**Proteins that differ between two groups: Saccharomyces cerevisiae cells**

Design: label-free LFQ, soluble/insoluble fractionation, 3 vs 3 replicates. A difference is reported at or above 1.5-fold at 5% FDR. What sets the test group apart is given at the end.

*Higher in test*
Heat shock protein SSA4 (SSA4): 4000×, q=3e-06; Aldehyde dehydrogenase [NAD(P)+] 2 (ALD3): 110×, q=0.004; Respiratory growth induced protein 1 (RGI1): 72×, q=0.0008; 12 kDa heat shock protein (HSP12): 66×, q=0.0006; Restriction of telomere capping protein 3 (RTC3): 33×, q=3e-06; Heat shock protein 26 (HSP26): 24×, q=1e-05; Uncharacterized protein YNR034W-A (YNR034W-A): 21×, q=1e-05; 6-phosphogluconolactonase 4 (SOL4): 19×, q=2e-05; Catalase T (CTT1): 18×, q=0.0004; Protein phosphatase type 2A regulatory subunit RTS3 (RTS3): 17×, q=0.0004; Heat shock protein 42 (HSP42): 17×, q=8e-06; Heat shock protein 104 (HSP104): 14×, q=2e-06; Bifunctional purine biosynthesis protein ADE17 (ADE17): 13×, q=0.002; Translation machinery-associated protein 17 (TMA17): 13×, q=0.007; Carboxypeptidase Y inhibitor (TFS1): 13×, q=0.0002; ATP-dependent molecular chaperone HSP82 (HSP82): 11×, q=3e-06; Heat shock protein 78, mitochondrial (HSP78): 10×, q=8e-06; Phosphoglucomutase 2 (PGM2): 9.3×, q=5e-05; Malate dehydrogenase, cytoplasmic (MDH2): 7.9×, q=0.002; (R,R)-butanediol dehydrogenase (BDH1): 7.7×, q=8e-05; Uncharacterized protein YHR138C (YHR138C): 7×, q=0.0002; Uncharacterized protein YBR085C-A (YBR085C-A): 6.3×, q=0.03; Large ribosomal subunit protein eL37B (RPL37B): 6.2×, q=0.004; Large ribosomal subunit protein eL21B (RPL21B): 5.8×, q=0.007; Glutathione-independent glyoxalase HSP31 (HSP31): 5.8×, q=0.0005; Protein SDS24 (SDS24): 5.6×, q=0.01; Phosphoglycerate mutase 2 (GPM2): 5.6×, q=0.02; Trehalose synthase complex regulatory subunit TSL1 (TSL1): 5.2×, q=0.004.
DNA-directed RNA polymerases I, II, and III subunit RPABC2 (RPO26): 5×, q=0.03; NAD(P)H-hydrate epimerase (NNR1): 5×, q=0.008; UPF0659 protein YMR090W (YMR090W): 4.7×, q=0.0005; Inactive diphosphatase DCS2 (DCS2): 4.6×, q=0.03; Heat shock protein homolog SSE2 (SSE2): 4.4×, q=0.004; Probable oxidoreductase AIM17 (AIM17): 4.3×, q=0.001; Hsp70 nucleotide exchange factor FES1 (FES1): 4.3×, q=0.0002; Oligomycin resistance ATP-dependent permease YOR1 (YOR1): 4.3×, q=0.03; Ras-like protein 2 (RAS2): 4.1×, q=0.04; Nicotinamidase (PNC1): 4.1×, q=0.001; NADPH-dependent aldose reductase GRE3 (GRE3): 4×, q=0.0001; Uncharacterized oxidoreductase YJR096W (YJR096W): 4×, q=0.003; Hexokinase-1 (HXK1): 4×, q=0.0001; Phosphatidylglycerol/phosphatidylinositol transfer protein (NPC2): 3.9×, q=0.01; Uncharacterized protein YMR196W (YMR196W): 3.9×, q=0.001; Protein OPI10 (OPI10): 3.9×, q=0.004; Serine/threonine-protein kinase TDA1 (TDA1): 3.9×, q=0.004; Protein SQS1 (SQS1): 3.8×, q=0.02; Uncharacterized RNA-binding protein YGR250C (YGR250C): 3.7×, q=0.004; DNA repair and recombination protein RDH54 (RDH54): 3.6×, q=0.04; Mitochondrial import receptor subunit TOM40 (TOM40): 3.5×, q=0.004; Iron transport multicopper oxidase FET3 (FET3): 3.5×, q=0.006; Glyceraldehyde-3-phosphate dehydrogenase 1 (TDH1): 3.5×, q=0.0006; Squalene synthase ERG9 (ERG9): 3.4×, q=0.03; Alpha,alpha-trehalose-phosphate synthase [UDP-forming] 56 kDa subunit (TPS1): 3.3×, q=0.001; Peptidyl-prolyl cis-trans isomerase CPR6 (CPR6): 3.3×, q=0.004; Probable ATP-dependent kinase TDA10 (TDA10): 3.3×, q=0.01; Heat shock protein SSA1 (SSA1): 3.2×, q=0.0002.
Multiprotein-bridging factor 1 (MBF1): 3.1×, q=0.0003; Aldehyde dehydrogenase [NAD(P)+] 1 (ALD2): 3.1×, q=0.03; RNA exonuclease 1 (RNH70): 3.1×, q=0.002; FAS1 domain-containing protein YDR262W (YDR262W): 3×, q=0.02; AN1-type zinc finger protein TMC1 (TMC1): 3×, q=0.003; Vacuolar serine-type carboxypeptidase ATG42 (ATG42): 2.9×, q=0.02; Succinate-semialdehyde dehydrogenase [NADP(+)] (UGA2): 2.9×, q=0.04; Glucokinase-1 (GLK1): 2.9×, q=0.0005; Ribokinase (RBK1): 2.9×, q=0.004; Putative pyridoxal reductase (YPR127W): 2.9×, q=0.01; [PSI+] inducibility protein 3 (PIN3): 2.8×, q=0.003; Protein SIS1 (SIS1): 2.7×, q=0.0006; High-affinity hexose transporter HXT7 (HXT7/HXT6): 2.7×, q=0.01; Peroxiredoxin AHP1 (AHP1): 2.6×, q=0.005; Heat shock protein STI1 (STI1): 2.6×, q=0.0001; Endoplasmic reticulum chaperone BiP (KAR2): 2.6×, q=0.0002; Protein YOP1 (YOP1): 2.6×, q=0.01; Trehalose-phosphatase (TPS2): 2.5×, q=0.0004; Glycogen phosphorylase (GPH1): 2.5×, q=0.007; Uncharacterized protein YLR177W (YLR177W): 2.5×, q=0.04; Citrate synthase, peroxisomal (CIT2): 2.5×, q=0.007; Rotenone-insensitive NADH-ubiquinone oxidoreductase, mitochondrial (NDI1): 2.5×, q=0.01; Glycerol-3-phosphate dehydrogenase [NAD(+)] 1 (GPD1): 2.5×, q=0.0004; Enolase 1 (ENO1): 2.4×, q=0.04; Putative nitroreductase HBN1 (HBN1): 2.3×, q=0.04; Glyceraldehyde-3-phosphate dehydrogenase 2 (TDH2): 2.3×, q=0.003; Glycerol 2-dehydrogenase (NADP(+)) (GCY1): 2.3×, q=0.02; Zinc finger chaperone ZPR1 (ZPR1): 2.2×, q=0.0005.
Cytochrome b-c1 complex subunit 7, mitochondrial (QCR7): 2.1×, q=0.01; Transcriptional modulator WTM1 (WTM1): 2.1×, q=0.002; NADPH-dependent alpha-keto amide reductase (YDL124W): 2.1×, q=0.004; Glycerol-1-phosphate phosphohydrolase 2 (GPP2): 2.1×, q=0.02; Protein BNI1 (BNI1): 2×, q=0.01; Protoplast secreted protein 2 (PST2): 2×, q=0.04; LSM complex subunit LSM4 (LSM4): 2×, q=0.02; 2-deoxyglucose-6-phosphate phosphatase 2 (DOG2/DOG1): 1.9×, q=0.03; Small ribosomal subunit protein uS14B (RPS29B): 1.9×, q=0.04; ADP,ATP carrier protein 2 (PET9): 1.9×, q=0.05; ATP-dependent molecular chaperone HSC82 (HSC82): 1.9×, q=0.002; Nucleotide exchange factor SIL1 (SIL1): 1.8×, q=0.04; V-type proton ATPase subunit D (VMA8): 1.8×, q=0.006; Regulator of calcineurin 2 (RCN2): 1.8×, q=0.007; Non-histone chromosomal protein 6B (NHP6B): 1.8×, q=0.01; D-3-phosphoglycerate dehydrogenase 1 (SER3): 1.8×, q=0.03; 10 kDa heat shock protein, mitochondrial (HSP10): 1.7×, q=0.01; Vacuolar aminopeptidase 1 (APE1): 1.7×, q=0.02; External NADH-ubiquinone oxidoreductase 1, mitochondrial (NDE1): 1.7×, q=0.04; Glyceraldehyde-3-phosphate dehydrogenase 3 (TDH3): 1.7×, q=0.003; Non-selective voltage-gated ion channel 1 (POR1): 1.7×, q=0.01; Heat shock protein SSA2 (SSA2): 1.7×, q=0.01; Thioredoxin-2 (TRX2): 1.7×, q=0.03; Small ribosomal subunit protein eS30B (RPS30B/RPS30A): 1.7×, q=0.04; Large ribosomal subunit protein uL24B (RPL26B): 1.7×, q=0.01; Protein disulfide-isomerase (PDI1): 1.7×, q=0.02; Elongation factor 1-alpha (TEF1): 1.7×, q=0.005; Proteasome subunit beta type-4 (PRE1): 1.6×, q=0.04.
Small ribosomal subunit protein uS11B (RPS14B): 1.6×, q=0.01; Uncharacterized protein YLR257W (YLR257W): 1.6×, q=0.04; UTP--glucose-1-phosphate uridylyltransferase (UGP1): 1.6×, q=0.008; ATP synthase subunit alpha, mitochondrial (ATP1): 1.6×, q=0.03; Centromere-binding protein 1 (CBF1): 1.6×, q=0.04; Small ribosomal subunit protein uS17B (RPS11B/RPS11A): 1.6×, q=0.007; Phosphoglycerate kinase (PGK1): 1.6×, q=0.03; Small ribosomal subunit protein uS12B (RPS23B/RPS23A): 1.6×, q=0.02; Dihydroxyacetone kinase 1 (DAK1): 1.5×, q=0.03; Small ribosomal subunit protein uS5 (RPS2): 1.5×, q=0.03; Large ribosomal subunit protein eL31A (RPL31A): 1.5×, q=0.03; Large ribosomal subunit protein eL43B (RPL43B/RPL43A): 1.5×, q=0.02.

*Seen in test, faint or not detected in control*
Translation machinery-associated protein 10 (TMA10): 3/3 replicates; Cytochrome c isoform 2 (CYC7): 3/3 replicates; 6-phosphogluconate dehydrogenase, decarboxylating 2 (GND2): 3/3 replicates; Heat shock protein SSA3 (SSA3): 3/3 replicates; 30 kDa heat shock protein (HSP30): 3/3 replicates; Meiotic sister chromatid recombination protein 1 (MSC1): 3/3 replicates; Protein GRE1 (GRE1): 3/3 replicates; Peroxiredoxin TSA2 (TSA2): 3/3 replicates; Cell wall mannoprotein PIR3 (PIR3): 3/3 replicates; Mitochondrial outer membrane protein OM45 (OM45): 3/3 replicates; F-box protein YDR306C (YDR306C): 3/3 replicates; Stationary phase protein 4 (SPG4): 3/3 replicates; Sulfiredoxin (SRX1): 3/3 replicates.

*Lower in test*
20S rRNA accumulation protein 4 (TSR4): 64×, q=6e-05; Protein arginine N-methyltransferase 2 (RMT2): 16×, q=0.009; S-methyl-5'-thioadenosine phosphorylase (MEU1): 12×, q=0.0003; Adenylate kinase isoenzyme 6 homolog FAP7 (FAP7): 7.5×, q=0.005; Fatty aldehyde dehydrogenase HFD1 (HFD1): 7.4×, q=0.01; Serine/threonine-protein kinase RIO2 (RIO2): 6.4×, q=0.001; Methionine aminopeptidase 1 (MAP1): 5.5×, q=0.0001; N-(5'-phosphoribosyl)anthranilate isomerase (TRP1): 5.2×, q=0.0001; Orotidine 5'-phosphate decarboxylase (URA3): 4.9×, q=0.0005; Probable pseudouridine-5'-phosphatase YKL033W-A (YKL033W-A): 4.7×, q=0.002; Adenylyltransferase and sulfurtransferase UBA4 (UBA4): 4.5×, q=0.003; Methylenetetrahydrofolate reductase 1 (MET12): 3.9×, q=0.004; Cell membrane protein YLR413W (YLR413W): 3.8×, q=0.005; Cytosolic Fe-S cluster assembly factor NBP35 (NBP35): 3.8×, q=0.01; Long-chain-fatty-acid--CoA ligase 4 (FAA4): 3.7×, q=0.0005; Nucleolar GTP-binding protein 2 (NOG2): 3.7×, q=0.007; Protein WHI3 (WHI3): 3.4×, q=0.03; Enhancer of translation termination 1 (ETT1): 3.1×, q=0.001; Alpha N-terminal protein methyltransferase 1 (TAE1): 3×, q=0.001; Ribosome biogenesis protein BMS1 (BMS1): 3×, q=0.01; Ribosomal lysine N-methyltransferase 4 (RKM4): 3×, q=0.04; A-factor-processing enzyme (STE23): 2.9×, q=0.02; SWI/SNF complex subunit SWI3 (SWI3): 2.9×, q=0.03; Nucleoporin NUP82 (NUP82): 2.9×, q=0.006.
Uncharacterized protein YPL245W (YPL245W): 2.9×, q=0.01; Reduced viability upon starvation protein 161 (RVS161): 2.8×, q=0.02; NAD-dependent malic enzyme, mitochondrial (MAE1): 2.8×, q=0.001; ATP-dependent RNA helicase DBP2 (DBP2): 2.8×, q=0.0007; Family of serine hydrolases 3 (FSH3): 2.8×, q=0.03; tRNA 2'-phosphotransferase (TPT1): 2.8×, q=0.04; CCR4-NOT transcriptional complex subunit CAF120 (CAF120): 2.7×, q=0.03; Monothiol glutaredoxin-5, mitochondrial (GRX5): 2.7×, q=0.0005; Translation machinery-associated protein 16 (TMA16): 2.7×, q=0.009; DNA replication licensing factor MCM2 (MCM2): 2.7×, q=0.004; Obg-like ATPase 1 (OLA1): 2.7×, q=0.002; Enolase-phosphatase E1 (UTR4): 2.7×, q=0.006; Vacuolar protein sorting-associated protein 4 (VPS4): 2.6×, q=0.03; RNA exonuclease NGL2 (NGL2): 2.6×, q=0.03; DNA polymerase alpha subunit B (POL12): 2.5×, q=0.02; Essential nuclear protein 1 (ENP1): 2.5×, q=0.004; Presequence protease, mitochondrial (CYM1): 2.5×, q=0.01; Essential for maintenance of the cell wall protein 1 (EMW1): 2.5×, q=0.006; Protein phosphatase 2C homolog 1 (PTC1): 2.5×, q=0.01; Cytochrome b-c1 complex subunit 6, mitochondrial (QCR6): 2.4×, q=0.02; Uncharacterized hydrolase YOR131C (YOR131C): 2.4×, q=0.009; UBX domain-containing protein 4 (UBX4): 2.4×, q=0.02; Uncharacterized protein YNL108C (YNL108C): 2.4×, q=0.02; RNA polymerase-associated protein RTF1 (RTF1): 2.3×, q=0.04.
Protein-lysine N-methyltransferase EFM4 (EFM4): 2.3×, q=0.03; Ribosome biogenesis ATPase RIX7 (RIX7): 2.3×, q=0.02; Bud site selection protein 20 (BUD20): 2.3×, q=0.03; Reduced viability upon starvation protein 167 (RVS167): 2.3×, q=0.02; Fe-S cluster assembly protein DRE2 (DRE2): 2.3×, q=0.002; Ribosome biogenesis protein RLP7 (RLP7): 2.3×, q=0.005; Putative uridine kinase DAS2 (DAS2): 2.2×, q=0.02; Large subunit GTPase 1 (LSG1): 2.2×, q=0.005; Minichromosome maintenance protein 5 (MCM5): 2.2×, q=0.03; Mitochondrial biogenesis regulation protein 1 (MBR1): 2.2×, q=0.008; Large ribosomal subunit protein mL57 (MRPL15): 2.2×, q=0.03; Serine/arginine (SR)-type shuttling mRNA binding protein GBP2 (GBP2): 2.2×, q=0.01; U3 small nucleolar RNA-associated protein 12 (DIP2): 2.2×, q=0.01; Serine/threonine-protein phosphatase T (PPT1): 2.1×, q=0.006; Ribosome-interacting GTPase 2 (RBG2): 2×, q=0.01; Small ribosomal subunit protein mS43 (MRP1): 2×, q=0.01; Glucan 1,3-beta-glucosidase I/II (EXG1): 2×, q=0.01; Nucleolar GTP-binding protein 1 (NOG1): 2×, q=0.004; RNA end formation protein 2 (REF2): 2×, q=0.05; Large ribosomal subunit protein P1B (RPP1B): 1.9×, q=0.02; Pre-rRNA-processing protein PNO1 (PNO1): 1.9×, q=0.04; Frataxin homolog, mitochondrial (YFH1): 1.9×, q=0.01; Nucleolar protein 4 (NOP4): 1.9×, q=0.01; Ribosome production factor 1 (RPF1): 1.9×, q=0.03.
DNA-directed RNA polymerase III subunit RPC3 (RPC82): 1.8×, q=0.04; ATP-dependent RNA helicase DBP3 (DBP3): 1.8×, q=0.03; MIP18 family protein YHR122W (YHR122W): 1.8×, q=0.04; m7GpppN-mRNA hydrolase (DCP2): 1.7×, q=0.02; Cyclin-dependent kinase 1 (CDC28): 1.7×, q=0.03; Protein BFR2 (BFR2): 1.7×, q=0.04; Transposon Ty1-PR1 Gag-Pol polyprotein (TY1B-PR1): 1.7×, q=0.01; Nuclear GTP-binding protein NUG1 (NUG1): 1.6×, q=0.03; Ubiquitin-conjugating enzyme E2 4 (UBC4): 1.6×, q=0.03; Oxysterol-binding protein homolog 4 (KES1): 1.6×, q=0.02; Ribosome assembly factor MRT4 (MRT4): 1.6×, q=0.03.

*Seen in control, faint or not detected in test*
Phospholipid:diacylglycerol acyltransferase (LRO1): 3/3 replicates; Probable phosphoglycerate mutase PMU1 (PMU1): 3/3 replicates; Catabolic L-serine/threonine dehydratase (CHA1): 3/3 replicates; RQC trigger complex helicase SLH1 (SLH1): 3/3 replicates; Glutathione-specific gamma-glutamylcyclotransferase (GCG1): 3/3 replicates; ATP-dependent rRNA helicase SPB4 (SPB4): 3/3 replicates; THO complex subunit 2 (THO2): 3/3 replicates; Ubiquitin-conjugating enzyme E2 7 (UBC7): 3/3 replicates; Low-affinity Fe(2+) transport protein (FET4): 3/3 replicates; NAD-dependent protein deacetylase HST2 (HST2): 3/3 replicates; Mannan endo-1,6-alpha-mannosidase DFG5 (DFG5): 3/3 replicates; Mitogen-activated protein kinase FUS3 (FUS3): 3/3 replicates; Cargo-transport protein YPP1 (YPP1): 3/3 replicates; Inactive alanine aminotransferase (ALT2): 3/3 replicates; Cell division cycle protein CDT1 (TAH11): 3/3 replicates; Transposon Ty1-ER1 Gag-Pol polyprotein (TY1B-ER1/TY1B-ML2/TY1B-A): 3/3 replicates; RNA-binding protein NAB6 (NAB6): 3/3 replicates; Oxysterol-binding protein homolog 3 (OSH3): 3/3 replicates.

What differed: 42 °C for 60 min vs 25 °C, wild type. Wild-type baker's yeast was shifted from 25 °C to 42 °C for one hour, and the soluble fraction was kept after ultracentrifugation. At 42 °C yeast mounts a strong heat shock response, led by Hsf1 for chaperones and by Msn2/4 for metabolic and antioxidant genes.

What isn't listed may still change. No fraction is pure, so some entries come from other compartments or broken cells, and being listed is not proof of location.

SSA4 shows an extreme rise from a near-undetectable baseline. Small heat shock proteins, HSP104 and HSP82 also increase, along with antioxidant proteins such as catalase CTT1, with TSA2 and SRX1 found only after heat. Ribosome biogenesis factors (RIO2, NOG2, BMS1, LSG1, MRT4) fall in the soluble fraction; this could reflect reduced synthesis or loss to aggregates.